UBX domain-containing protein 7 (UBXN7) in Homo sapiens (entries 1 to 228 of 684)

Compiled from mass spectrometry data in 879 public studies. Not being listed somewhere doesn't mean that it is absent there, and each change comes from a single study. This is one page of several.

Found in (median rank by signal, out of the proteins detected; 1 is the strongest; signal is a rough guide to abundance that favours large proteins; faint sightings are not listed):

  NLF cells | #410 of 3600 (1 study)
  NBL-S cells | #620 of 3900 (1 study)
  HEL92.1.7 cells | #810 of 5800 (1 study)
  SET-2 cells | #840 of 5900 (1 study)
  neurons | #880 of 5800 (1 study)
  RS4;11 cells | #920 of 5800 (1 study)
  SIG-M5 cells | #930 of 5800 (1 study)
  ME-1 cells | #950 of 5800 (1 study)
  UT-7 cells | #960 of 5900 (1 study)
  NB4 cells | #980 of 6000 (1 study)
  COR-L24 cells | #1200 of 8500 (1 study)
  OCI-AML5 cells | #990 of 5900 (1 study)
  double-positive cells | #990 of 5800 (1 study)
  SKM-1 cells | #1000 of 6000 (1 study)
  KYSE-270 cells | #1200 of 8300 (1 study)
  OCI-AML2 cells | #970 of 5200 (2 studies, 680 to 1200)
  PL-21 cells | #1000 of 5700 (1 study)
  HEK293T cells (Homo sapiens with Severe acute respiratory syndrome coronavirus 2) | #1000 of 5200 (1 study)
  KG-1a cells | #1100 of 6000 (1 study)
  EOL-1 cells | #1100 of 5900 (1 study)
  JJN-3 cells | #1400 of 8400 (1 study)
  KG-1 cells | #1200 of 6000 (1 study)
  iPSC-derived neural cells | #1400 of 8300 (1 study)
  cervical squamous cell carcinoma cells | #1200 of 6300 (1 study)
  SD-1 cells | #1200 of 5700 (1 study)
  ML-2 cells | #1200 of 5800 (1 study)
  telencephalic organoids | #1200 of 5900 (1 study)
  VL-17A cells | #1200 of 6100 (1 study)
  cultured breast cell line | #1300 of 6900 (1 study)
  SK-N-BE(2) cells | #1300 of 6600 (2 studies, 930 to 1600)
  MM6 cells | #1200 of 5900 (1 study)
  MKL-1 cells (Homo sapiens with Merkel cell polyomavirus) | #1000 of 3900 (1 study)
  Mono-Mac-6 cells | #1200 of 6000 (1 study)
  hESC-derived organoids | #1400 of 7200 (1 study)
  RC-K8 cells | #1500 of 7800 (1 study)
  QBI-293 cells | #1400 of 7000 (1 study)
  glioma stem cells | #1500 of 7000 (3 studies, 1200 to 1500)
  iPSC-derived endothelial cells | #1400 of 6700 (1 study)
  neural progenitor cells | #1400 of 6500 (4 studies, 810 to 2100)
  GSC456 glioblastoma stem cells | #1500 of 7000 (1 study)
  PeTa cells | #1100 of 3700 (1 study)
  iPSC-derived neuronal cells | #1600 of 7600 (1 study)
  embryonic stem cells | #1500 of 7100 (6 studies, 1100 to 2400)
  PLB-985 cells | #1400 of 5900 (1 study)
  MNT-1 cells | #1400 of 5800 (2 studies, 1100 to 1700)
  EBC-1 cells | #1300 of 5000 (2 studies, 660 to 1900)
  NB1 cells | #1700 of 8300 (2 studies, 1500 to 1800)
  A431/CCKBR cells | #1100 of 3500 (1 study)
  Ewing sarcoma xenograft tumors (Homo sapiens with Mus musculus) | #1400 of 5600 (1 study)
  PSN1 cells | #1800 of 8900 (1 study)
  pluripotent stem cell-derived neurons | #1200 of 4100 (1 study)
  T-ALL cells | #1300 of 4800 (2 studies)
  Kasumi-1 cells | #1300 of 4500 (3 studies, 1200 to 1800)
  medulloblastoma | #1700 of 7700 (2 studies, 1000 to 2300)
  stem cell-derived cerebral organoids | #1400 of 5600 (1 study)
  NALM-6 cells | #1700 of 8100 (1 study)
  MAST109 cells | #1800 of 8700 (1 study)
  NCI-H929 cells | #1800 of 8500 (1 study)
  DAOY cells | #1500 of 5900 (2 studies)
  HMy2.C1R cells | #1700 of 7700 (1 study)
  Mast97 cells | #1800 of 8700 (1 study)
  osteosarcoma cells | #1600 of 7100 (1 study)
  NT2-D1 cells | #1400 of 4800 (1 study)
  iPS cells | #1100 of 3400 (5 studies, 630 to 2500)
  OCI-Ly1 cells | #1800 of 7900 (1 study)
  ventricular zone | #1000 of 2600 (1 study)
  WaGa cells (Homo sapiens with Merkel cell polyomavirus) | #1300 of 4200 (1 study)
  induced pluripotent stem cells | #1700 of 7200 (19 studies, middle half 1200 to 2100)
  HCT-15 cells | #1600 of 5900 (2 studies, 850 to 2300)
  HEK293 Flp-In cells | #1900 of 8400 (1 study)
  KCNR cells | #1900 of 8700 (1 study)
  BeWo b30 cells | #1300 of 4000 (1 study)
  LNCaP AI cells | #1700 of 6700 (1 study)
  neural stem cell spheroids | #1100 of 2600 (1 study)
  kidney organoids | #1200 of 3500 (1 study)
  SU.86.86 cells | #1800 of 7900 (1 study)
  PNT1A cells | #1500 of 5300 (1 study)
  GP2d cells | #1600 of 6200 (1 study)
  cortical plate | #1100 of 2600 (1 study)
  lymphoma cell lines | #2000 of 9100 (1 study)
  colorectal cancer organoids | #1700 of 6200 (3 studies, 1400 to 2500)
  MM.1S cells | #1600 of 5900 (7 studies, 730 to 2600)
  pericytes (Homo sapiens with Severe acute respiratory syndrome coronavirus 2) | #1700 of 6500 (1 study)
  A2780 cells | #1600 of 6100 (4 studies, 1300 to 2500)
  Jurkat cells | #1700 of 6200 (17 studies, middle half 1300 to 1800)
  CaOV3 cells | #1500 of 5000 (1 study)
  OVSAHO cells | #1500 of 5000 (1 study)
  giant cell tumor of bone cells | #1800 of 7000 (1 study)
  pluripotent stem cells | #1600 of 5600 (1 study)
  HK-2 cells (Homo sapiens with Severe acute respiratory syndrome coronavirus 2) | #1400 of 4300 (1 study)
  embryoid bodies | #1800 of 7200 (1 study)
  pericytes (Homo sapiens with Human immunodeficiency virus 1 with Severe acute respiratory syndrome coronavirus 2) | #1700 of 6500 (1 study)
  CD34+ hematopoietic stem/progenitor cells | #1800 of 7000 (1 study)
  LP-1 cells | #1900 of 8100 (1 study)
  KBM-7 cells | #1900 of 7500 (1 study)
  HAP1 cells | #1800 of 7100 (10 studies, middle half 1500 to 2300)
  mobilized peripheral blood CD34+ cells | #2000 of 8300 (1 study)
  stem cell-derived islets | #1500 of 4700 (1 study)
  endothelial colony forming cells | #2000 of 8300 (1 study)
  HFF-1 cells (Homo sapiens with Monkeypox virus) | #1200 of 3000 (1 study)
  SW480 cells | #1900 of 6900 (7 studies, 1400 to 2900)
  IGROV1 cells | #1600 of 5200 (1 study)
  AMO-1 cells | #1600 of 5300 (1 study)
  neuroblastoma cells | #1200 of 2700 (2 studies, 830 to 1500)
  neural stem cells | #2100 of 8400 (2 studies, 1500 to 2600)
  B-ALL cells | #970 of 1800 (1 study)
  HEK293A cells | #1500 of 4400 (1 study)
  Ewing sarcoma cells | #1900 of 7300 (1 study)
  Ishikawa cells | #1700 of 5400 (2 studies, 1200 to 2100)
  brain organoids (Homo sapiens with Oropouche virus) | #1700 of 5200 (1 study)
  SK-N-BE(2) cells (Homo sapiens with Human alphaherpesvirus 3) | #1700 of 5600 (1 study)
  low-grade serous ovarian carcinoma cell lines | #1700 of 5500 (1 study)
  22Rv1 cells | #1700 of 5600 (6 studies, 1200 to 2600)
  MIA PaCa-2 cells | #1700 of 5200 (11 studies, middle half 1400 to 2000)
  SH-SY5Y cells | #2000 of 7300 (14 studies, middle half 1700 to 2200)
  MCF7 and T47D cells | #2000 of 7400 (1 study)
  SaOS-2 cells | #1700 of 5400 (2 studies, 1500 to 1900)
  HFF-1 cells | #1700 of 5400 (3 studies, 1300 to 2900)
  NT2 cells | #1800 of 6100 (2 studies, 1500 to 2100)
  HL-60 cells | #1800 of 5500 (4 studies, 1300 to 2900)
  cerebral organoids | #1700 of 5400 (9 studies, middle half 1300 to 2100)
  C-28/I2 cells | #1500 of 3800 (1 study)
  NIH:OVCAR-3 cells | #1700 of 4900 (1 study)
  1321N1 cells | #2500 of 11000 (1 study)
  choroid plexus organoids | #1900 of 6300 (1 study)
  LX-2 cells | #2100 of 7300 (2 studies, 1800 to 2300)
  leukemic stem/progenitor cells | #2100 of 7800 (1 study)
  T47D cells | #1600 of 4300 (8 studies, middle half 1500 to 1800)
  Merkel cell carcinoma xenograft tumor (Homo sapiens with Mus musculus) | #2500 of 11000 (1 study)
  A431 cells | #1900 of 6200 (4 studies, 1300 to 2300)
  iPSC-derived cardiomyocyte differentiation culture | #1600 of 4400 (1 study)
  1BR3-hTERT cells | #2100 of 7400 (1 study)
  ES-2 cells | #1700 of 4800 (1 study)
  LS180 cells | #2600 of 11000 (1 study)
  Huh7 cells | #2100 of 7400 (8 studies, middle half 1700 to 2900)
  osteoblasts | #2100 of 7100 (1 study)
  HFF-1 cells (Homo sapiens with Human betaherpesvirus 5) | #1800 of 5100 (1 study)
  cortical organoids | #1700 of 4900 (4 studies, 1500 to 2100)
  MOLM-13 cells | #2200 of 7600 (2 studies, 1200 to 3200)
  K562 cells | #2000 of 6100 (21 studies, middle half 1700 to 2300)
  TEX cells | #2100 of 6800 (1 study)
  lymphoblastoid cells | #1500 of 3600 (2 studies, 1400 to 1600)
  iPSC-derived retinal pigment epithelium | #2200 of 7600 (1 study)
  NCM460 cells | #940 of 1300 (1 study)
  Ramos cells | #1700 of 4500 (5 studies, 1500 to 1900)
  iPSC-derived cardiomyocytes | #2000 of 6200 (5 studies, 1400 to 3900)
  HMC3 cells | #2300 of 8100 (2 studies, 2000 to 2600)
  medulloblastoma tumor | #2400 of 8300 (1 study)
  SK-BR-3 cells | #1900 of 5600 (3 studies, 940 to 2600)
  bone marrow mesenchymal stem cells | #2200 of 7100 (1 study)
  NCI-H1568 cells | #2200 of 7200 (1 study)
  TT cells | #2300 of 8100 (1 study)
  pancreatic neuroendocrine neoplasm | #2200 of 7000 (1 study)
  thymus | #1400 of 3100 (1 study)
  RKO cells | #2100 of 6500 (6 studies, 1000 to 3000)
  SUM159PT cells | #2000 of 5600 (5 studies, 1700 to 2500)
  OMM2.5 cells | #1500 of 3400 (1 study)
  MEL202 R625G-DEG cells | #2400 of 7900 (1 study)
  U937 cells | #2000 of 5800 (5 studies, 1400 to 3000)
  pericytes | #2100 of 6500 (1 study)
  A375R cells | #2000 of 5600 (1 study)
  skin organoid epidermis | #2200 of 7100 (1 study)
  aortic smooth muscle cells | #1900 of 5300 (1 study)
  BEAS-2B cells | #1900 of 5100 (2 studies, 1700 to 2100)
  MO3.13 cells | #1400 of 2600 (2 studies, 880 to 1800)
  naive pluripotent stem cells | #1800 of 4300 (1 study)
  RD cells | #2400 of 7700 (2 studies, 2200 to 2600)
  glioblastoma stem cells | #1600 of 3400 (1 study)
  H441 cells | #2400 of 7700 (2 studies, 1700 to 3000)
  induced neurons | #2100 of 5900 (5 studies, 1300 to 2900)
  DKFZ-BT66 cells | #2100 of 5700 (1 study)
  fibroblasts (Homo sapiens with Murine respirovirus) | #2300 of 7300 (1 study)
  SW620 cells | #2200 of 6700 (4 studies, 1300 to 2400)
  SK-MEL-28 cells | #2800 of 11000 (1 study)
  pancreatic stellate cells | #1800 of 4200 (1 study)
  SW1990 cells | #2300 of 7000 (1 study)
  Huh1 cells | #2100 of 5900 (2 studies, 1900 to 2300)
  testis | #2100 of 5700 (1 study)
  cholangiocytes | #2400 of 7500 (1 study)
  MCF-7 cells | #2100 of 5900 (21 studies, middle half 1800 to 2600)
  Caco-2 cells | #1900 of 4900 (6 studies, 1600 to 3100)
  SK-MEL-239 cells | #1900 of 4700 (1 study)
  HEK293 cells | #2100 of 6000 (44 studies, middle half 1800 to 2600)
  OVCAR-8 cells | #2200 of 6300 (2 studies, 1900 to 2600)
  SNU-C5 cells (Homo sapiens with Escherichia coli) | #2700 of 9100 (1 study)
  mammary xenograft tumor (Homo sapiens with Mus musculus) | #2500 of 8100 (1 study)
  skeletal muscle | #2000 of 5100 (1 study)
  BE(2)-C cells | #2100 of 5400 (2 studies, 1300 to 2900)
  HPAF-II cells | #2000 of 4900 (1 study)
  JeKo-1 cells | #2100 of 5500 (1 study)
  HT-1080 cells | #2000 of 5000 (5 studies, 1100 to 2500)
  fibroblasts | #2400 of 7300 (3 studies, 2300 to 4400)
  SEM cells | #2500 of 8100 (1 study)
  MelJuSo cells | #2000 of 5000 (2 studies, 1700 to 2300)
  MDA-MB-231-LM2 cells | #2100 of 5600 (1 study)
  MEG-01 cells | #2400 of 7300 (2 studies, 2300 to 2400)
  pancreatic cancer cells | #2200 of 6300 (3 studies, 1500 to 2400)
  patient-derived glioblastoma cells | #1800 of 4100 (1 study)
  UMRC-2 cells | #1400 of 2400 (1 study)
  trophoblast stem cells | #2000 of 5200 (2 studies, 1700 to 2400)
  U1 cells (Homo sapiens with Human immunodeficiency virus 1) | #2300 of 6400 (1 study)
  SK-N-BE(2)-C cells | #1900 of 4700 (1 study)
  midbrain organoids | #1900 of 4400 (2 studies, 1400 to 2400)
  SiHa cells (Homo sapiens with Human papillomavirus type 16) | #1800 of 3900 (1 study)
  skin-derived mast cells | #1800 of 4100 (1 study)
  AC16 cells (Homo sapiens with Severe acute respiratory syndrome coronavirus 2) | #1900 of 4400 (1 study)
  HCT116 cells | #2200 of 5700 (29 studies, middle half 1800 to 2200)
  mesenchymal stem cells | #2400 of 6900 (2 studies, 1200 to 3500)
  Burkitt lymphoma tumor | #2000 of 4900 (1 study)
  Flp-In 293 cells | #2500 of 7700 (1 study)
  peripheral blood leukemia cells | #2100 of 5600 (3 studies, 2000 to 2700)
  frontal lobe | #1600 of 3000 (1 study)
  AML blasts | #2200 of 5800 (2 studies, 2100 to 2200)
  MOLT-4 cells | #2100 of 5600 (2 studies, 2000 to 2300)
  cultured adipocytes | #2200 of 6000 (1 study)
  cancer cell lines | #2400 of 6900 (2 studies, 2300 to 2500)
  NCI-H1975 cells | #2100 of 5500 (2 studies, 1700 to 2600)
  OPM-2 cells | #2600 of 8100 (1 study)
  BJ-5ta cells | #2300 of 6400 (1 study)
  iPSC-derived podocytes | #1700 of 3400 (1 study)
  HEK293T cells | #2200 of 5700 (37 studies, middle half 1500 to 2500)
  endometrium | #1800 of 4000 (1 study)
  hCMEC/D3 cells | #2100 of 5500 (2 studies, 1400 to 2900)
  AC16 cells | #2300 of 6500 (2 studies, 1800 to 2800)
  prostate cancer cells | #2400 of 7100 (3 studies, 660 to 3100)
  SW1463 cells | #2700 of 8600 (1 study)
  ChiPS4 cells | #1800 of 3900 (1 study)
  DKFZ-BT40 cells | #2200 of 5600 (1 study)